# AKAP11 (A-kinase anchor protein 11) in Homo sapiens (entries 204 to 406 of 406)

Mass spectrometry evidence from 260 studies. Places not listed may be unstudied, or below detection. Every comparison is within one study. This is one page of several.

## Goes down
• WEHI-092 (10 µM, 6 h) vs DMSO — human DLD-1 colorectal cancer cells — 2.8× (n=5)
• WEHI-092 (6 h) vs DMSO — human DLD-1 colorectal adenocarcinoma cells — 2.8× (n=5)
• HSV-1 infection 36 h vs 0 h — human gingival fibroblasts cultured in vitro — 1.7× (n=3)
• HSV-1 infection 48 h vs 0 h — human gingival fibroblasts cultured in vitro — 1.8× (n=3)
• HSV-1 infection 72 h vs 0 h — human gingival fibroblasts cultured in vitro — 1.6× (n=3)
• auxin-induced UPF1 depletion (18 h) vs DMSO — human HCT116 cells with auxin-inducible degron-tagged UPF1 — 1.6× (n=5)
• auxin-induced UPF1 depletion (24 h) vs DMSO — human HCT116 cells with auxin-inducible degron-tagged UPF1 — 2× (n=4)
• BI03058451 (1 µM, 24 h) vs DMSO — human HEK293 cells — 1.3× (n=3)
• cycloheximide (100 µg/ml, 24 h) vs DMSO — human HEK293 cells — 1.4× (n=3)
• CC-885 (1 µM, 24 h) vs DMSO — human HEK293 cells — 1.3× (n=3)
• hypoxia (1% O2, 1 week) vs normoxia (21% O2) — human HEK293 wild-type cells — 2.1× (n=3)
• cysteine-free medium vs complete medium (24 h) — human HEK293T cells — 1.8× (n=4)
• monkeypox virus infection (24 h) vs mock infection (24 h) — human HFF-1 foreskin fibroblast cells — quantified only in mock 24 h (n=5)
• MVA infection with cytosine arabinoside (18 h) vs mock-infected — human HFFF-TERT telomerase-immortalised foreskin fibroblasts — 1.4× (n=2)
• day 14 of neuronal induction vs undifferentiated iPSCs — human iPSC-derived cells carrying doxycycline-inducible NGN2, cultured feeder-free — 1.6× (n=3)
• iPSC 201B7 vs parental dermal fibroblasts — human induced pluripotent stem cells 201B7 vs human dermal fibroblasts HDF1388 in culture — 2.6× (n=3)
• day 7 of neuronal differentiation vs undifferentiated iPSCs — human KOLF2.1J iPSCs differentiated into neurons in culture — 1.8× (n=5)
• day 21 of neuronal differentiation vs undifferentiated iPSCs — human KOLF2.1J iPSCs differentiated into neurons in culture — 2.9× (n=5)
• differentiation day 1 (24 h) vs proliferating myoblasts (day -1) — immortalized human KM155C25 skeletal muscle satellite cells — 1.5× (n=3)
• differentiation day 2 (48 h) vs proliferating myoblasts (day -1) — immortalized human KM155C25 skeletal muscle satellite cells — 1.3× (n=3)
• STARD7 shRNA knockdown vs control shRNA — human MCF7 breast cancer cells — 2.1× (n=3)
• tamoxifen-resistant (TAMR) vs parental, both serum-starved and unstimulated — human MCF7 breast cancer cells — 2.1× (n=3)
• IGF1 supplementation vs none, day 5 of differentiation — primary human myotubes differentiated in culture from skeletal muscle myoblasts in serum-free medium — 3.3× (n=4)
• ALKAL2 with lorlatinib vs ALKAL2 alone, 24 h — human NB1 neuroblastoma cells — 1.5× (n=2)
• wheldone (1 µM, 24 h) vs DMSO — human OV81.2 ovarian cancer cells — 1.7× (n=3)
• PRLX-93936 (500 nM, 10 h) vs DMSO — human PANC-1 pancreatic cancer cells — 1.6× (n=3)
• day 3 vs day 0 of neuronal induction, 2D culture — human ReNcell neural stem cells differentiated into neurons — 1.5× (n=2)
• day 8 vs day 0 of neuronal induction, 2D culture — human ReNcell neural stem cells differentiated into neurons — 1.4× (n=2)
• day 18 vs day 0 of neuronal induction, 2D culture — human ReNcell neural stem cells differentiated into neurons — 1.4× (n=2)
• MZ1-resistant vs parental — human SUM159 breast cancer cells — 1.6× (n=4)
• hypoxia vs normoxia, both at pH 6.4 — human SW1222 colorectal cancer cells — 1.7× (n=3)
• MVA infection (12 h) vs mock-infected (12 h) — PMA-differentiated human THP-1 macrophages — 1.7× (n=2)
• MVA infection with cytosine arabinoside (12 h) vs mock-infected (12 h) — PMA-differentiated human THP-1 macrophages — 1.7× (n=2)
• 100 mM ethanol for 48 h vs untreated — human VL-17A cells (HepG2 derivative overexpressing alcohol dehydrogenase and CYP2E1) — 1.7× (n=5)
• aging vs control — human WI-38 fibroblast cells — 2.4×

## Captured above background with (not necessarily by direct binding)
• FLAG-SPSB1 pull-down vs empty vector pull-down — anti-FLAG pull-downs from human 293FT cells — 3.7× (n=4)
• FLAG-RSK3 pull-down vs empty FLAG vector pull-down — anti-FLAG pull-downs from human 293GP cells — quantified only in FLAG-RSK3 (n=3)
• V5-CT45 pull-down vs V5 alone — anti-V5 pull-downs from human COV318 ovarian cancer cells — quantified only in COV318 V5-CT45 (n=3)
• Sid bait pull-down vs resin without bait, monensin-treated cells — Sid-bait resin pull-downs from human cultured cells — 3.2× (n=3)
• RAF1 catalytic domain-TurboID vs GFP-TurboID, both amino acid starved for 30 min — streptavidin pull-downs of biotinylated proteins from human cells with doxycycline-inducible TurboID fusions — 2.1× (n=3)
• His-VAPA pull-down vs His-GFP alone — His-tag pull-downs from cultured human cells — 8.1× (n=4)
• PIH1D1 BioID vs EGFP BioID, with FBS — streptavidin pull-downs of BioID-labelled proteins from human Flp-In T-REx 293 cells — 5.2× (n=3)
• PIH1D1 BioID vs EGFP BioID, starvation — streptavidin pull-downs of BioID-labelled proteins from human Flp-In T-REx 293 cells — 2× (n=3)
• anti-Protrudin immunoprecipitation vs no-antibody control — immunoprecipitates from DSP-crosslinked human HCT116 cells — 6.8× (n=3)
• wild-type iRhom2-3xHA pull-down vs GFP control — anti-HA immunoprecipitates from human HEK293 cells stably expressing GFP or HA-tagged mouse iRhom2 — quantified only in wild-type iRhom2 (n=3)
• SH-SZT2 pull-down (starved) vs SH-GFP pull-down — anti-Strep pull-downs from human HEK293 Flp-In T-REx cells inducibly expressing SH-tagged bait — quantified only in SZT2 starved (n=6)
• wild-type PKA C alpha pull-down vs negative control — anti-FLAG pull-downs from human HEK293 cells — quantified only in PKA Ca WT (n=2)
• TwinStrep-AMPK alpha1 pull-down vs vector control pull-down — Strep affinity pull-downs from human HEK293T cells — 14× (n=3)
• PSMC2-BirA* pull-down vs BirA* alone — streptavidin pull-downs from human HEK293T (Flp-In T-REx 293) cells with tetracycline-induced expression of the biotin ligase BirA*, grown with biotin — 9.3× (n=4)
• FLAG-BAD pull-down vs empty vector pull-down — anti-FLAG pull-downs from human HKE3 colon cancer cells — 2.5× (n=6)
• FLAG-PRKAR1A pull-down vs empty vector pull-down — anti-FLAG pull-downs from human HKE3 colorectal cancer cells — 3.7× (n=6)
• wild-type envelope pull-down vs control pull-down — anti-FLAG pull-downs from human Huh7 cells expressing FLAG-tagged dengue virus envelope protein — quantified only in Huh7 WT E (n=3)
• E273T envelope pull-down vs control pull-down — anti-FLAG pull-downs from human Huh7 cells expressing FLAG-tagged dengue virus envelope protein — quantified only in Huh7 E273T (n=3)
• PPP1CB-ALK pull-down vs empty vector pull-down — affinity purifications from immortalized normal human astrocytes — 2.5× (n=3)
• Kv1.3-TurboID fusion pull-down vs non-TurboID control pull-down — streptavidin pull-downs of biotinylated proteins from human Jurkat T cells — quantified only in Kv1.3-TurboID (n=3)
• GFP-GABARAP pull-down vs GFP-3xFLAG alone — anti-GFP pull-downs from human MCF-7 cells expressing doxycycline-induced GFP-tagged proteins — quantified only in GABARAP (n=4)
• GFP-LC3B pull-down vs GFP-3xFLAG alone — anti-GFP pull-downs from human MCF-7 cells expressing doxycycline-induced GFP-tagged proteins — quantified only in LC3B (n=4)
• TYK2-TurboID vs TurboID-GFP-NES, no IFN-α2 — streptavidin pull-downs of biotinylated proteins from human MRC-5/hTERT lung fibroblasts expressing TurboID fusions — 2.6× (n=3)
• V5-CT45 pull-down vs V5 alone — anti-V5 pull-downs from human OVCAR5 ovarian cancer cells — quantified only in OVCAR5 V5-CT45 (n=3)
• miniTurbo-mCherry-p62 proximity labelling vs mCherry-p62 without miniTurbo — streptavidin pull-downs of biotinylated proteins from human RPE1 cells stably expressing mCherry-p62 — 2.9× (n=4)
• NS4A BioID vs negative control — BioID proximity-labelled proteins from human T-REx HEK293 cells — 5.6× (n=4)
• APEX2-LC3B pull-down vs APEX2 alone — streptavidin pull-downs from VPS37A knockout human U-2 OS cells expressing FLAG-APEX2, starved for 90 min — quantified only in APEX2-LC3B (n=3)
• APEX2-ULK1-K46I vs APEX2 alone, both tethered to mitochondria — APEX2 proximity-labelling streptavidin pull-downs from human U2OS Flp-In T-REx cells expressing mitochondria-anchored FRB-FIS1 — 4.1× (n=3)

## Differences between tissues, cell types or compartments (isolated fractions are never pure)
• cultured fibroblasts vs cultured keratinocytes — Homo sapiens — 12× lower (n=5)
• fibroblasts vs iPSCs — Homo sapiens — 2.8× higher (n=3)
• foreskin fibroblasts vs H9 embryonic stem cells — Homo sapiens — 1.9× higher (n=3)
• foreskin fibroblasts vs HS980 embryonic stem cells — Homo sapiens — 1.9× higher (n=3)
• nucleus vs whole cell input — human neural stem cells — 2.7× higher (n=4)
• nucleus vs cytosol — human neural stem cells — 3.5× higher (n=4)

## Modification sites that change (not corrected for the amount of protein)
• S1019 phosphorylation (Q9UKA4): additional 10% serum (10 min) vs untreated — human SU-DHL-4 cells — 130× lower (n=4)
• S1103 phosphorylation (Q9UKA4): 10% serum (10 min) vs untreated — human cardiac myocytes (HCM) in culture — 1.9× higher (n=4)
• S1103 phosphorylation (Q9UKA4): DYRK1B-SFB overexpression (doxycycline, 36 h) vs DYRK1B control line — human RPE1 epithelial cells — 1.9× higher (n=2)
• S1171 phosphorylation (Q9UKA4): vvDD-IL2 vaccinia virus infection vs mock — human PANC-1 pancreatic carcinoma cells — 1.3× higher (n=4)
• S1240 phosphorylation (Q9UKA4): overnight delay vs direct processing, both snap-frozen — mononuclear cells from acute myeloid leukemia patient blood, snap-frozen — quantified only in overnight, snap-frozen (n=2)
• S1240 phosphorylation (Q9UKA4): USP7 inhibitor (4 h) vs untreated — human retinal pigment epithelial cells — 1.3× higher (n=2)
• S1240 phosphorylation (Q9UKA4): okadaic acid vs untreated — human retinal pigment epithelial cells — 3.1× higher (n=3)
• S1240 phosphorylation (Q9UKA4): kinase-dead DYRK1A(K188R)-SFB vs wild-type DYRK1A-SFB overexpression — human RPE-1 retinal pigment epithelial cells — 1.8× higher (n=4)
• S1242 phosphorylation (Q9UKA4): okadaic acid vs untreated — human retinal pigment epithelial cells — 2.1× higher (n=3)
• S130 phosphorylation (Q9UKA4): DYRK1A(WT)-SFB overexpression vs parental — human RPE-1 retinal pigment epithelial cells — 1.8× higher (n=4)
• S130 phosphorylation (Q9UKA4): kinase-dead DYRK1A(K188R)-SFB vs wild-type DYRK1A-SFB overexpression — human RPE-1 retinal pigment epithelial cells — 2× lower (n=4)
• S133 phosphorylation (Q9UKA4): 30 min anti-IgM stimulation vs unstimulated, both with DMSO solvent — human BL-2 Burkitt lymphoma cells — 3.1× higher (n=2)
• S133 phosphorylation (Q9UKA4): MRTX1257 (24 h) vs DMSO — human MIA PaCa-2 pancreatic cancer cells — 1.3× lower (n=4)
• S133 phosphorylation (Q9UKA4): brigatinib (2.5 µM, 24 h) vs untreated — human OVCAR-8 ovarian cancer cells — 1.9× lower (n=3)
• S133 phosphorylation (Q9UKA4): USP7 inhibitor (2 h) vs untreated — human retinal pigment epithelial cells — 1.5× higher (n=3)
• S133 phosphorylation (Q9UKA4): USP7 inhibitor (4 h) vs untreated — human retinal pigment epithelial cells — 1.5× higher (n=2)
• S1337 phosphorylation (Q9UKA4): activation for 6 h vs unstimulated — human Jurkat T cells — 3× lower (n=3)
• S1476 phosphorylation (Q9UKA4): 10% serum (10 min) vs untreated — human cardiac myocytes (HCM) in culture — 12× lower (n=4)
• S1580 phosphorylation (Q9UKA4): 10% serum (10 min) vs untreated — human cardiac myocytes (HCM) in culture — 2.2× lower (n=4)
• S1580 phosphorylation (Q9UKA4): Salmonella infection (30 min) vs uninfected — human HCT116 cells — 1.7× higher (n=3)
• S1580 phosphorylation (Q9UKA4): Salmonella infection (2 h) vs uninfected — human HCT116 cells — 1.5× higher (n=3)
• S1580 phosphorylation (Q9UKA4): cisplatin for 24 h vs untreated, V5 control cells — human OVCAR5 ovarian cancer cells — 2.1× lower (n=4)
• S1580 phosphorylation (Q9UKA4): cisplatin for 24 h vs untreated, V5-CT45 cells — human OVCAR5 ovarian cancer cells — 2.9× lower (n=4)
• S1580 phosphorylation (Q9UKA4): vvDD-IL2 vaccinia virus infection vs mock — human PANC-1 pancreatic carcinoma cells — 1.4× lower (n=4)
• S1580 phosphorylation (Q9UKA4): 2 µM rosiglitazone vs solvent control — differentiated human SGBS adipocytes at day 12 — 1.8× lower (n=4)
• S1611 phosphorylation (Q9UKA4): USP7 inhibitor (4 h) vs untreated — human retinal pigment epithelial cells — 1.3× higher (n=2)
• S1611 phosphorylation (Q9UKA4): okadaic acid vs untreated — human retinal pigment epithelial cells — 1.4× higher (n=3)
• S1611 phosphorylation (Q9UKA4): DYRK1B-SFB overexpression (doxycycline, 36 h) vs DYRK1B control line — human RPE1 epithelial cells — 1.4× higher (n=2)
• S1611 phosphorylation (Q9UKA4): LB-100 (4 µM, 12 h) vs untreated — human SW-480 colorectal adenocarcinoma cells — quantified only in LB-100 (n=4)
• S1619 phosphorylation (Q9UKA4): vvDD-IL2 vaccinia virus infection vs mock — human PANC-1 pancreatic carcinoma cells — 1.5× lower (n=4)
• S1619 phosphorylation (Q9UKA4): DYRK1B-SFB overexpression (doxycycline, 36 h) vs DYRK1B control line — human RPE1 epithelial cells — 1.6× higher (n=2)
• S18 phosphorylation (Q9UKA4): 30 min anti-IgM stimulation vs unstimulated, both with DMSO solvent — human BL-2 Burkitt lymphoma cells — 2.2× higher (n=2)
• S18 phosphorylation (Q9UKA4): 10% serum (10 min) vs untreated — human DLD-1 cells — 3.4× higher (n=4)
• S18 phosphorylation (Q9UKA4): 10% serum (10 min) vs untreated — human HaCaT cells — 5.1× higher (n=4)
• S18 phosphorylation (Q9UKA4): Salmonella infection for 2 h vs 30 min — human HCT116 cells — 1.6× lower (n=3)
• S18 phosphorylation (Q9UKA4): glucagon vs vehicle — human hepatocellular carcinoma cells, phosphopeptide-enriched — 3.8× higher (n=4)
• S18 phosphorylation (Q9UKA4): 10% serum (10 min) vs untreated — human MIA PaCa-2 cells — 2.7× higher (n=4)
• S18 phosphorylation (Q9UKA4): 10% serum (10 min) vs untreated — human ML-1 cells — 1.8× higher (n=4)
• S18 phosphorylation (Q9UKA4): cisplatin for 24 h vs untreated, V5 control cells — human OVCAR5 ovarian cancer cells — 2.8× lower (n=4)
• S18 phosphorylation (Q9UKA4): cisplatin for 24 h vs untreated, V5-CT45 cells — human OVCAR5 ovarian cancer cells — 3.5× lower (n=4)
• S18 phosphorylation (Q9UKA4): vvDD-IL2 vaccinia virus infection vs mock — human PANC-1 pancreatic carcinoma cells — 1.3× higher (n=4)
• S18 phosphorylation (Q9UKA4): SCF (8 min) vs untreated — human skin-derived mast cells cultured from skin — quantified only in SCF 8 min (n=3)
• S18 phosphorylation (Q9UKA4): LB-100 (4 µM, 12 h) vs untreated — human SW-480 colorectal adenocarcinoma cells — 2.5× higher (n=4)
• S20 phosphorylation (Q9UKA4): 30 min anti-IgM stimulation vs unstimulated, both with DMSO solvent — human BL-2 Burkitt lymphoma cells — 2.2× higher (n=2)
• S271 phosphorylation (Q9UKA4): 10% serum (10 min) vs untreated — human cardiac myocytes (HCM) in culture — 2.3× higher (n=4)
• S273 phosphorylation (Q9UKA4): 30 min anti-IgM stimulation vs unstimulated, both with DMSO solvent — human BL-2 Burkitt lymphoma cells — 1.5× higher (n=2)
• S273 phosphorylation (Q9UKA4): 10% serum (10 min) vs untreated — human cardiac myocytes (HCM) in culture — 76× higher (n=4)
• S273 phosphorylation (Q9UKA4): DYRK1A(WT)-SFB overexpression vs parental — human RPE-1 retinal pigment epithelial cells — 2.5× lower (n=4)
• S273 phosphorylation (Q9UKA4): kinase-dead DYRK1A(K188R)-SFB vs wild-type DYRK1A-SFB overexpression — human RPE-1 retinal pigment epithelial cells — 1.6× higher (n=4)
• S284 phosphorylation (Q9UKA4): DYRK1B-SFB overexpression (doxycycline, 36 h) vs DYRK1B control line — human RPE1 epithelial cells — 2× higher (n=2)
• S284 and/or S292 phosphorylation (Q9UKA4): 30 min anti-IgM stimulation vs unstimulated, both with DMSO solvent — human BL-2 Burkitt lymphoma cells — 1.7× higher (n=2)
• S288 phosphorylation (Q9UKA4): cisplatin for 24 h vs untreated, V5-CT45 cells — human OVCAR5 ovarian cancer cells — quantified only in CT45 cisplatin 24h (n=4)
• S288 phosphorylation (Q9UKA4): DYRK1B-SFB overexpression (doxycycline, 36 h) vs DYRK1B control line — human RPE1 epithelial cells — 1.8× higher (n=2)
• S422 phosphorylation (Q9UKA4): 10% serum (10 min) vs untreated — human DLD-1 cells — 38× lower (n=4)
• S422 phosphorylation (Q9UKA4): 10% serum (10 min) vs untreated — human HaCaT cells — 160× lower (n=4)
• S422 phosphorylation (Q9UKA4): 10% serum (10 min) vs untreated — human ML-1 cells — 38× lower (n=4)
• S422 phosphorylation (Q9UKA4): USP7 inhibitor (4 h) vs untreated — human retinal pigment epithelial cells — 1.3× higher (n=2)
• S422 phosphorylation (Q9UKA4): okadaic acid vs untreated — human retinal pigment epithelial cells — 2.5× higher (n=3)
• S422 phosphorylation (Q9UKA4): 10 µM L41 (72 h) vs untreated — human U251 glioblastoma cells — 3.9× lower (n=4)
• S422 phosphorylation (Q9UKA4): 10 µM ALGERNON (72 h) vs untreated — human U251 glioblastoma cells — 2.3× lower (n=4)
• S422 and/or S433 phosphorylation (Q9UKA4): CT45 siRNA vs control siRNA, carboplatin — human 59M ovarian cancer cells — 2.1× higher (n=4)
• S422 and/or S433 phosphorylation (Q9UKA4): 2 µM rosiglitazone vs solvent control — differentiated human SGBS adipocytes at day 12 — 1.5× higher (n=4)
• S433 phosphorylation (Q9UKA4): hypoxia and glucose deprivation vs normoxia and glucose-replete — human 5637 bladder cancer cells — 2.5× lower (n=3)
• S433 phosphorylation (Q9UKA4): 30 min anti-IgM stimulation vs unstimulated, both with DMSO solvent — human BL-2 Burkitt lymphoma cells — 1.5× higher (n=2)
• S433 phosphorylation (Q9UKA4): bFGF (50 ng/ml, 5 min) vs PBS, both with DMSO pretreatment — human D425 medulloblastoma cells — 1.5× higher (n=3)
• S433 phosphorylation (Q9UKA4): bFGF (50 ng/ml, 5 min) vs PBS, both with Prostetin pretreatment — human D425 medulloblastoma cells — 1.6× higher (n=3)
• S433 phosphorylation (Q9UKA4): MRTX1257 (24 h) vs DMSO — human NCI-H358 lung cancer cells — 1.6× lower (n=4)
• S433 phosphorylation (Q9UKA4): activation for 15 min vs unstimulated — human Jurkat T cells — 1.8× higher (n=3)
• S433 phosphorylation (Q9UKA4): 10% serum (10 min) vs untreated — human MIA PaCa-2 cells — 2.6× lower (n=4)
• S433 phosphorylation (Q9UKA4): okadaic acid vs untreated — human retinal pigment epithelial cells — 2× higher (n=3)
• S433 phosphorylation (Q9UKA4): hypoxia and glucose deprivation vs normoxia and glucose-replete — human T24 bladder cancer cells — 5.4× lower (n=3)
• S433 phosphorylation (Q9UKA4): 10 µM L41 (72 h) vs untreated — human U251 glioblastoma cells — 2.4× lower (n=4)
• S433 phosphorylation (Q9UKA4): ionizing irradiation vs untreated, urea lysis — human U2OS osteosarcoma cells — 1.6× lower (n=3)
• S444 phosphorylation (Q9UKA4): activation for 15 min vs unstimulated — human Jurkat T cells — 1.6× lower (n=3)
• S444 phosphorylation (Q9UKA4): activation for 6 h vs unstimulated — human Jurkat T cells — 2.5× lower (n=3)
• S444 phosphorylation (Q9UKA4): activation for 18 h vs unstimulated — human Jurkat T cells — 2× lower (n=3)
• S444 phosphorylation (Q9UKA4): okadaic acid vs untreated — human retinal pigment epithelial cells — 2× higher (n=3)
• S448 phosphorylation (Q9UKA4): hypoxia and glucose deprivation vs normoxia and glucose-replete — human 5637 bladder cancer cells — 3× lower (n=3)
• S448 phosphorylation (Q9UKA4): 30 min anti-IgM stimulation vs unstimulated, both with DMSO solvent — human BL-2 Burkitt lymphoma cells — 2.1× higher (n=2)
• S448 phosphorylation (Q9UKA4): 10% serum (10 min) vs untreated — human BT-474 cells — 2.1× higher (n=4)
• S448 phosphorylation (Q9UKA4): 10% serum (10 min) vs untreated — human cardiac myocytes (HCM) in culture — 1.6× higher (n=4)
• S448 phosphorylation (Q9UKA4): bFGF (50 ng/ml, 5 min) vs PBS, both with Prostetin pretreatment — human D425 medulloblastoma cells — 1.3× higher (n=3)
• S448 phosphorylation (Q9UKA4): 10% serum (10 min) vs untreated — human DLD-1 cells — 2.2× higher (n=4)
• S448 phosphorylation (Q9UKA4): MRTX1257 (24 h) vs DMSO — human NCI-H358 lung cancer cells — 2× lower (n=4)
• S448 phosphorylation (Q9UKA4): activation for 15 min vs unstimulated — human Jurkat T cells — 3.4× higher (n=3)
• S448 phosphorylation (Q9UKA4): activation for 6 h vs unstimulated — human Jurkat T cells — 2.9× higher (n=3)
• S448 phosphorylation (Q9UKA4): activation for 18 h vs unstimulated — human Jurkat T cells — 2.8× higher (n=3)
• S448 phosphorylation (Q9UKA4): tamoxifen-resistant (TAMR) vs parental, both serum-starved and unstimulated — human MCF7 breast cancer cells — 4.3× lower (n=3)
• S448 phosphorylation (Q9UKA4): MRTX1257 (24 h) vs DMSO — human MIA PaCa-2 pancreatic cancer cells — 1.6× lower (n=4)
• S448 phosphorylation (Q9UKA4): 10% serum (10 min) vs untreated — human ML-1 cells — 1.8× higher (n=4)
• S448 phosphorylation (Q9UKA4): USP7 inhibitor (2 h) vs untreated — human retinal pigment epithelial cells — 1.4× higher (n=3)
• S448 phosphorylation (Q9UKA4): USP7 inhibitor (4 h) vs untreated — human retinal pigment epithelial cells — 1.5× higher (n=2)
• S448 phosphorylation (Q9UKA4): DYRK1B-SFB overexpression (doxycycline, 36 h) vs DYRK1B control line — human RPE1 epithelial cells — 2× higher (n=2)
• S448 phosphorylation (Q9UKA4): DYRK1A(WT)-SFB overexpression vs parental — human RPE-1 retinal pigment epithelial cells — 1.5× higher (n=4)
• S448 phosphorylation (Q9UKA4): kinase-dead DYRK1A(K188R)-SFB vs wild-type DYRK1A-SFB overexpression — human RPE-1 retinal pigment epithelial cells — 1.4× lower (n=4)
• S448 phosphorylation (Q9UKA4): differentiated adipocytes (solvent) vs preadipocytes — differentiated human SGBS adipocytes at day 12 vs human SGBS preadipocytes — 1.7× higher (n=4)
• S448 phosphorylation (Q9UKA4): SCF (30 min) vs untreated — human skin-derived mast cells cultured from skin — quantified only in SCF 30 min (n=3)
• S448 phosphorylation (Q9UKA4): SCF (30 min) vs untreated — human skin-derived mast cells cultured from foreskin tissue — quantified only in SCF 30 min (n=3)
• S448 phosphorylation (Q9UKA4): MRTX1257 (24 h) vs DMSO — human SW837 colorectal cancer cells — 1.5× lower (n=4)
• S448 phosphorylation (Q9UKA4): MRTX1257 (72 h) vs DMSO — human SW837 colorectal cancer cells — 1.6× lower (n=4)
• S456 phosphorylation (Q9UKA4): 10% serum (10 min) vs untreated — human ML-1 cells — 4.1× lower (n=4)
• S456 phosphorylation (Q9UKA4): USP7 inhibitor (2 h) vs untreated — human retinal pigment epithelial cells — 1.5× lower (n=3)
• T1100 phosphorylation (Q9UKA4): 10% serum (10 min) vs untreated — human HepG2 cells — 1.5× higher (n=4)
• T1100 phosphorylation (Q9UKA4): cisplatin for 24 h vs untreated, V5 control cells — human OVCAR5 ovarian cancer cells — 1.8× lower (n=4)
• T1100 phosphorylation (Q9UKA4): cisplatin for 24 h vs untreated, V5-CT45 cells — human OVCAR5 ovarian cancer cells — 2.1× lower (n=4)
• T1100 phosphorylation (Q9UKA4): USP7 inhibitor (2 h) vs untreated — human retinal pigment epithelial cells — 1.3× higher (n=3)
• T1100 phosphorylation (Q9UKA4): 2 µM rosiglitazone vs solvent control — differentiated human SGBS adipocytes at day 12 — 1.9× higher (n=4)
• T1100 phosphorylation (Q9UKA4): 10 µM L41 (72 h) vs untreated — human U251 glioblastoma cells — 1.9× lower (n=4)
• T1140 phosphorylation (Q9UKA4): additional 10% serum (10 min) vs untreated — human SU-DHL-4 cells — 35× higher (n=4)
• T1244 phosphorylation (Q9UKA4): USP7 inhibitor (4 h) vs untreated — human retinal pigment epithelial cells — 1.3× higher (n=2)
• T1244 phosphorylation (Q9UKA4): okadaic acid vs untreated — human retinal pigment epithelial cells — 3× higher (n=3)
• T1485 phosphorylation (Q9UKA4): Salmonella infection (30 min) vs uninfected — human HCT116 cells — 2.4× higher (n=3)
• T1485 phosphorylation (Q9UKA4): activation for 6 h vs unstimulated — human Jurkat T cells — 1.7× lower (n=3)
• T1485 phosphorylation (Q9UKA4): activation for 18 h vs unstimulated — human Jurkat T cells — 2× lower (n=3)
• T915 phosphorylation (Q9UKA4): 10% serum (10 min) vs untreated — human cardiac myocytes (HCM) in culture — 2.7× lower (n=4)
• T981 phosphorylation (Q9UKA4): 30 min anti-IgM stimulation vs unstimulated, both with DMSO solvent — human BL-2 Burkitt lymphoma cells — 1.7× lower (n=2)
• T981 phosphorylation (Q9UKA4): MRTX1257 (24 h) vs DMSO — human MIA PaCa-2 pancreatic cancer cells — 1.6× lower (n=4)
• T981 phosphorylation (Q9UKA4): 10% serum (10 min) vs untreated — human ML-1 cells — 8.7× lower (n=4)
• T981 phosphorylation (Q9UKA4): cisplatin for 24 h vs untreated, V5 control cells — human OVCAR5 ovarian cancer cells — 2.8× lower (n=4)
• T981 phosphorylation (Q9UKA4): cisplatin for 24 h vs untreated, V5-CT45 cells — human OVCAR5 ovarian cancer cells — 2.7× lower (n=4)
• T981 phosphorylation (Q9UKA4): brigatinib (2.5 µM, 24 h) vs untreated — human OVCAR-8 ovarian cancer cells — 1.3× lower (n=3)
• T981 phosphorylation (Q9UKA4): copanlisib (24 h) vs vehicle control (24 h) — human pancreatic ductal adenocarcinoma cells — 2× lower (n=3)
• T981 phosphorylation (Q9UKA4): copanlisib plus subasumstat (24 h) vs vehicle control (24 h) — human pancreatic ductal adenocarcinoma cells — 2.1× lower (n=3)
• T981 phosphorylation (Q9UKA4): okadaic acid vs untreated — human retinal pigment epithelial cells — 1.4× lower (n=3)
• T981 phosphorylation (Q9UKA4): DYRK1B-SFB overexpression (doxycycline, 36 h) vs DYRK1B control line — human RPE1 epithelial cells — 2.1× lower (n=2)
• T981 phosphorylation (Q9UKA4): DYRK1A(WT)-SFB overexpression vs parental — human RPE-1 retinal pigment epithelial cells — 1.7× lower (n=4)
• T981 phosphorylation (Q9UKA4): kinase-dead DYRK1A(K188R)-SFB vs wild-type DYRK1A-SFB overexpression — human RPE-1 retinal pigment epithelial cells — 1.9× higher (n=4)
• T981 phosphorylation (Q9UKA4): MRTX1257 (24 h) vs DMSO — human SW837 colorectal cancer cells — 1.6× lower (n=4)
• Y424 phosphorylation (Q9UKA4): 10% serum (10 min) vs untreated — human DLD-1 cells — 160× higher (n=4)
• Y424 tyrosine phosphorylation (Q9UKA4): CSK inhibitor (15 min) vs DMSO — human DOHH2 B-cell lymphoma cells — 1.8× lower (n=3)
• Y424 tyrosine phosphorylation (Q9UKA4): CSK inhibitor (120 min) vs DMSO — human DOHH2 B-cell lymphoma cells — 5.5× lower (n=3)
• Y424 phosphorylation (Q9UKA4): 10% serum (10 min) vs untreated — human MIA PaCa-2 cells — 2.6× lower (n=4)
• Y424 tyrosine phosphorylation (Q9UKA4): CSK inhibitor (15 min) vs DMSO — human TMD8 B-cell lymphoma cells — 1.7× lower (n=3)
• Y424 tyrosine phosphorylation (Q9UKA4): CSK inhibitor (120 min) vs DMSO — human TMD8 B-cell lymphoma cells — 4.4× lower (n=3)